Fetuin B (fetub) in Salmo salar

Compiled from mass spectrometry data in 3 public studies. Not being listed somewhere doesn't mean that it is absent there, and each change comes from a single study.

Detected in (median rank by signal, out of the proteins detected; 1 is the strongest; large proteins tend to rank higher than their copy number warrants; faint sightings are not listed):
blood serum — rank 29 of 440 (1 study)
blood plasma — rank 27 of 370 (1 study)
skin mucus — rank 100 of 860 (1 study)